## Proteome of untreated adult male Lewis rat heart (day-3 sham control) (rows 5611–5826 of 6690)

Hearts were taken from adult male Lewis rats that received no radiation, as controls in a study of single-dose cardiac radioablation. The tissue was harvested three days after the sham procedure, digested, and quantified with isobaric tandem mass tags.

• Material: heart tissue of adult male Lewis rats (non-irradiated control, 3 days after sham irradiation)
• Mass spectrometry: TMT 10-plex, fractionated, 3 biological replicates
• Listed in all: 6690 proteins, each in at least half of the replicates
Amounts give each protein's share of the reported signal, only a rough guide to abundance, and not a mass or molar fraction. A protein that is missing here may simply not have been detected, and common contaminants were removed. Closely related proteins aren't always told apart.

Sra1 (Steroid receptor RNA activator 1): 7.2 ppm; Crtc1 (CREB-regulated transcription coactivator 1): 7.2 ppm; Cdk17 (Cyclin-dependent kinase 17): 7.1 ppm; Cdk12 (Cyclin-dependent kinase 12): 7.1 ppm; ENSRNOG00000066380 (Ig-like domain-containing protein): 7.1 ppm; Nbn (Nibrin): 7.1 ppm; A0A0G2K181 (Uncharacterized protein): 7.1 ppm; Gle1 (mRNA export factor GLE1): 7.1 ppm.
Ap5s1 (Adaptor-related protein complex 5 subunit sigma 1): 7.1 ppm; Lrrc1 (Leucine-rich repeat-containing 1): 7.1 ppm; Rbm19 (RNA-binding motif protein 19): 7.1 ppm; A0A0G2K0N6 (Uncharacterized protein): 7.1 ppm; Mkln1 (Muskelin): 7.1 ppm; Myd88 (Myeloid differentiation primary response protein MyD88): 7.1 ppm; Gon7 (GON7, KEOPS complex subunit): 7.1 ppm; Kri1 (KRI1 homolog): 7.1 ppm.
Telo2 (Telomere maintenance 2): 7.1 ppm; Fbxo22 (F-box protein 22): 7.1 ppm; F1LZY6 (Uncharacterized protein): 7.1 ppm; St6galnac2 (Alpha-2,6-sialyltransferase ST6GalNAc II): 7.1 ppm; Gab2 (GRB2-associated-binding protein 2): 7.1 ppm; RGD1565685 (RGD1565685 protein): 7.1 ppm; Arhgap29 (Rho GTPase-activating protein 29): 7.1 ppm; Smarcd2 (SWI/SNF-related matrix-associated actin-dependent regulator of chromatin subfamily D member 2): 7 ppm.
Gp1bb (Platelet glycoprotein Ib beta chain): 7 ppm; Acvr1 (Activin receptor type-1): 7 ppm; Abcb9 (ABC-type oligopeptide transporter ABCB9): 7 ppm; Tmem230 (Transmembrane protein 230): 7 ppm; Smad5 (Mothers against decapentaplegic homolog 5): 7 ppm; March6 (Membrane-associated ring-CH-type finger 6): 7 ppm; Nckipsd (NCK-interacting protein with SH3 domain): 7 ppm; Babam1 (BRISC and BRCA1-A complex member 1): 7 ppm.
Samd4b (Sterile alpha motif domain-containing 4B): 7 ppm; Nbeal2 (Neurobeachin-like 2): 7 ppm; Ca5b (Carbonic anhydrase 5B, mitochondrial): 7 ppm; Mlst8 (G protein beta subunit-like, isoform CRA_a): 7 ppm; Pigo (Phosphatidylinositol glycan anchor biosynthesis, class O): 6.9 ppm; Rnf113a2 (Ring finger protein 113A2): 6.9 ppm; Ccnd2 (Cyclin D2, isoform CRA_d): 6.9 ppm; Rrn3 (RRN3 homolog, RNA polymerase I transcription factor): 6.9 ppm.
Arhgap44 (Rho GTPase-activating protein 44): 6.9 ppm; Prpf39 (Pre-mRNA-processing factor 39): 6.9 ppm; Rnf5 (E3 ubiquitin-protein ligase RNF5): 6.9 ppm; Braf (B-Raf proto-oncogene, serine/threonine kinase): 6.9 ppm; Parp16: 6.9 ppm; Tbc1d1 (TBC1 domain family member 1): 6.9 ppm; Thg1l (Probable tRNA(His) guanylyltransferase): 6.9 ppm; Wdr47 (WD repeat domain 47): 6.9 ppm.
Clcn6 (Chloride channel protein): 6.8 ppm; Ypel5 (Protein yippee-like): 6.8 ppm; She (Src homology 2 domain-containing E): 6.8 ppm; Lsm3 (LSM3 homolog, U6 small nuclear RNA and mRNA degradation-associated): 6.8 ppm; Psd3 (Pleckstrin and Sec7 domain-containing 3): 6.8 ppm; Eml3 (Echinoderm microtubule-associated protein-like 3): 6.8 ppm; Cep250 (Centrosomal protein 250): 6.8 ppm; Elp6 (Elongator complex protein 6): 6.8 ppm.
Dcaf5 (DDB1 and CUL4-associated factor 5): 6.8 ppm; Zfand6 (AN1-type zinc finger protein 6): 6.8 ppm; Tbl3 (Transducin beta-like protein 3): 6.8 ppm; Pnpla6 (Patatin-like phospholipase domain-containing 6): 6.8 ppm; Srp19 (Signal recognition particle 19): 6.8 ppm; Ints6 (Integrator complex subunit 6): 6.8 ppm; Twnk (Progressive external ophthalmoplegia 1 homolog (Human) (Predicted)): 6.7 ppm; Ankrd44 (Ankyrin repeat domain 44): 6.7 ppm.
Scaf11 (SR-related CTD-associated factor 11): 6.7 ppm; Exosc7 (Exosome component 7): 6.7 ppm; Aplnr (Apelin receptor): 6.7 ppm; Mpp2 (MAGUK p55 subfamily member 2): 6.7 ppm; Cfap20 (Cilia- and flagella-associated protein 20): 6.7 ppm; Arl6ip1 (ADP-ribosylation factor-like 6 interacting protein 1): 6.7 ppm; Aar2 (AAR2-splicing factor homolog): 6.7 ppm; Mgmt (Methylated-DNA--protein-cysteine methyltransferase): 6.7 ppm.
Mthfs (5-formyltetrahydrofolate cyclo-ligase): 6.7 ppm; Rnf170 (Ring finger protein 170): 6.7 ppm; Hid1 (HID1 domain-containing): 6.7 ppm; Rab28 (Ras-related protein Rab-28): 6.7 ppm; Dhx57 (DExH-box helicase 57): 6.7 ppm; Cmtr1 (Cap-specific mRNA (nucleoside-2'-O-)-methyltransferase 1): 6.7 ppm; Med1 (Mediator of RNA polymerase II transcription subunit 1): 6.7 ppm; Rnase4 (Ribonuclease 4): 6.7 ppm.
Cinp (Cyclin-dependent kinase 2-interacting protein): 6.7 ppm; LOC100911713 (Protein C10-like): 6.7 ppm; Ptpn13 (Protein tyrosine phosphatase, non-receptor type 13): 6.7 ppm; Pcdhb19 (Protocadherin beta 19): 6.6 ppm; Cd44 (CD44 antigen): 6.6 ppm; Fndc1 (Fibronectin type III domain containing 1 protein): 6.6 ppm; ENSRNOG00000065283 (Ig-like domain-containing protein): 6.6 ppm; Proc (Protein C, isoform CRA_b): 6.6 ppm.
Arhgef10 (Rho guanine nucleotide exchange factor 10): 6.6 ppm; Mcmbp (Mini-chromosome maintenance complex-binding protein): 6.6 ppm; Fgd6 (FYVE, RhoGEF and PH domain-containing 6): 6.6 ppm; Vsnl1 (Visinin-like protein 1): 6.6 ppm; Nhp2 (NHP2 ribonucleoprotein): 6.6 ppm; Large1 (LARGE xylosyl- and glucuronyltransferase 1): 6.6 ppm; Apon (Apolipoprotein N): 6.6 ppm; Ubr7 (Ubiquitin protein ligase E3 component n-recognin 7 (putative)): 6.6 ppm.
Tcirg1 (V-type proton ATPase subunit a): 6.6 ppm; Retreg3 (Fam134c protein): 6.6 ppm; Trim50 (E3 ubiquitin-protein ligase TRIM50): 6.6 ppm; Whrn (Whirlin): 6.6 ppm; Rnf126 (Ring finger protein 126): 6.6 ppm; Spns1 (Protein spinster homolog 1): 6.5 ppm; Rangrf (RAN guanine nucleotide release factor): 6.5 ppm; Wwtr1 (Transcriptional co-activator with PDZ-binding motif (TA)Z, isoform CRA_b): 6.5 ppm.
Stx1a (Syntaxin-1A): 6.5 ppm; Tk2 (Thymidine kinase 2, mitochondrial): 6.5 ppm; Polg (DNA polymerase subunit gamma-1): 6.5 ppm; Lin28b (Lin-28 homolog B): 6.5 ppm; LOC681367 (Hypothetical protein LOC681367): 6.5 ppm; Mettl9 (Methyltransferase-like protein 9): 6.5 ppm; Btbd11 (Ankyrin repeat and BTB/POZ domain-containing protein BTBD11): 6.5 ppm; Strada (STE20-related kinase adapter protein alpha): 6.5 ppm.
Dstyk (Dual serine/threonine and tyrosine protein kinase): 6.5 ppm; Slc2a1 (Solute carrier family 2, facilitated glucose transporter member 1): 6.5 ppm; Vps8 (VPS8 CORVET complex subunit): 6.5 ppm; Kcnab2 (Voltage-gated potassium channel subunit beta-2): 6.5 ppm; LOC288526 (LOC288526 protein): 6.5 ppm; Yif1b (Protein YIF1B): 6.5 ppm; Gimap5 (GTPase IMAP family member 5): 6.5 ppm; Cd14 (Monocyte differentiation antigen CD14): 6.5 ppm.
Adh1c (ADH-like protein): 6.5 ppm; Rapgef3 (Rap guanine nucleotide exchange factor (GEF) 3): 6.5 ppm; Smndc1 (Survival of motor neuron-related-splicing factor 30): 6.5 ppm; C1galt1 (Glycoprotein-N-acetylgalactosamine 3-beta-galactosyltransferase 1): 6.5 ppm; Acot8 (Acyl-coenzyme A thioesterase 8): 6.5 ppm; Ehmt1 (Euchromatic histone lysine methyltransferase 1): 6.4 ppm; ORAI1 (Calcium release-activated calcium modulator 1): 6.4 ppm; Gfap (Glial fibrillary acidic protein): 6.4 ppm.
Dhx8 (DEAH-box helicase 8): 6.4 ppm; Ifit1 (Glucocorticoid-attenuated response gene 16 product): 6.4 ppm; Borcs6 (BLOC-1-related complex subunit 6): 6.4 ppm; Tsr1 (RCG34104, isoform CRA_a): 6.4 ppm; A0A0G2K5T3 (Uncharacterized protein): 6.4 ppm; Pxk (PX domain-containing protein kinase-like protein): 6.4 ppm; Mlx (MAX-like protein X): 6.4 ppm; Ap4m1 (AP-4 complex subunit mu-1): 6.4 ppm.
Znrf2 (Zinc and ring finger 2): 6.4 ppm; Tgfbr2 (TGF-beta receptor type-2): 6.4 ppm; Srek1 (Splicing regulatory glutamine/lysine-rich protein 1): 6.4 ppm; Dock11 (Dedicator of cytokinesis 11): 6.4 ppm; Tor1a (Torsin-1A): 6.4 ppm; Utp3 (Something about silencing protein 10): 6.3 ppm; Fnbp4 (Formin-binding protein 4): 6.3 ppm; S100a16 (S100 calcium binding protein A16 (Predicted), isoform CRA_a): 6.3 ppm.
Dda1 (DET1 and DDB1-associated 1): 6.3 ppm; Pofut1 (GDP-fucose protein O-fucosyltransferase 1): 6.3 ppm; Mvk (Mevalonate kinase): 6.3 ppm; Cdk9 (Cyclin-dependent kinase 9): 6.3 ppm; Mettl5 (Methyltransferase-like 5): 6.3 ppm; Dlg2 (Disks large homolog 2): 6.3 ppm; Mtcl1 (Microtubule crosslinking factor 1): 6.3 ppm; Qrich1 (Glutamine-rich 1): 6.3 ppm.
Fgd1 (FYVE, RhoGEF and PH domain containing 1): 6.3 ppm; Abcb4 (ATP-binding cassette, subfamily B (MDR/TAP), member 1B): 6.3 ppm; Ccnk (Ccnk protein): 6.2 ppm; LOC103690175 (PHD finger protein 6): 6.2 ppm; Dok7 (Docking protein 7): 6.2 ppm; Wtap (WT1-associated protein): 6.2 ppm; Commd6 (COMM domain-containing 6): 6.2 ppm; M0RBX3 (Uncharacterized protein): 6.2 ppm.
Col12a1 (Collagen alpha-1(XII) chain): 6.2 ppm; Mvb12a (Multivesicular body subunit 12A): 6.2 ppm; Ube2q1 (Ubiquitin-conjugating enzyme E2 Q1): 6.1 ppm; Hikeshi (Protein Hikeshi): 6.1 ppm; Ddx20 (DEAD-box helicase 20): 6.1 ppm; Abhd5 (Abhd5 protein): 6.1 ppm; Tsc22d2 (TSC22 domain family, member 2): 6.1 ppm; Pfdn4 (Prefoldin subunit 4): 6.1 ppm.
Tmem68 (Transmembrane protein 68): 6.1 ppm; Chrm2 (Muscarinic acetylcholine receptor M2): 6.1 ppm; Slc38a1 (Sodium-coupled neutral amino acid symporter 1): 6.1 ppm; Eif6 (Eukaryotic translation initiation factor 6): 6.1 ppm; Bccip (BRCA2 and CDKN1A-interacting protein): 6.1 ppm; Lpcat1 (Lysophosphatidylcholine acyltransferase 1): 6.1 ppm; LOC498122 (Similar to CG15908-PA): 6.1 ppm; Pcolce (Pcolce protein): 6.1 ppm.
Clcn4 (Chloride channel protein): 6.1 ppm; Dyrk2 (Dual-specificity tyrosine phosphorylation-regulated kinase 2): 6.1 ppm; Adgre5 (CD97 molecule): 6.1 ppm; Gmfg (Glia maturation factor gamma): 6.1 ppm; Alg3 (Dol-P-Man:Man(5)GlcNAc(2)-PP-Dol alpha-1,3-mannosyltransferase): 6.1 ppm; Nat14 (N-acetyltransferase 14): 6.1 ppm; Fastk (Fas-activated serine/threonine kinase): 6.1 ppm; Tom1l1 (Uncharacterized protein): 6.1 ppm.
Ssc5d (Scavenger receptor cysteine-rich family member with 5 domains): 6.1 ppm; Spag7 (Sperm-associated antigen 7): 6.1 ppm; Ciz1 (CDKN1A interacting zinc finger protein 1 (Predicted), isoform CRA_a): 6 ppm; Csnk1g1 (Casein kinase I isoform gamma-1): 6 ppm; Ipo13 (Importin 13, isoform CRA_e): 6 ppm; Ugdh (UDP-glucose 6-dehydrogenase): 6 ppm; Heph (Hephaestin): 6 ppm; usp11 (Ubiquitin specific protease 11): 6 ppm.
Wipf1 (WAS/WASL-interacting protein family member 1): 6 ppm; Nmi (N-myc (And STAT) interactor): 6 ppm; A0A0G2JWL1 (Uncharacterized protein): 6 ppm; Dhcr24 (Delta(24)-sterol reductase): 6 ppm; Bad (Bcl2-associated agonist of cell death): 5.9 ppm; Mafk (MAFK): 5.9 ppm; Grip2 (Glutamate receptor-interacting protein 2): 5.9 ppm; Exosc8 (Exosome component 8): 5.9 ppm.
Cacul1 (CDK2-associated and cullin domain-containing protein 1): 5.9 ppm; Fbxo32 (F-box only protein 32): 5.9 ppm; Tsen15 (Similar to RIKEN cDNA 5730449L18 (Predicted), isoform CRA_a): 5.9 ppm; Nop14 (NOP14 nucleolar protein): 5.9 ppm; Prickle1 (Prickle-like 1 (Drosophila), isoform CRA_a): 5.9 ppm; Ndufaf8 (NADH:ubiquinone oxidoreductase complex assembly factor 8): 5.9 ppm; Sap30bp (SAP30 binding protein (Predicted), isoform CRA_a): 5.9 ppm; Agpat6 (Agpat6 protein): 5.9 ppm.
Afg2b (ATPase family gene 2 protein homolog B): 5.9 ppm; Mettl3 (Methyltransferase-like 3): 5.9 ppm; Loxl1 (Lysyl oxidase-like 1): 5.9 ppm; Arid4b (AT-rich interactive domain-containing protein 4B-like): 5.9 ppm; St3gal6 (ST3 beta-galactoside alpha-2,3-sialyltransferase 6): 5.9 ppm; Slc9a9 (Sodium/hydrogen exchanger 9): 5.9 ppm; Tcf25 (Transcription factor 25): 5.8 ppm; Sept5 (Septin 5, isoform CRA_d): 5.8 ppm.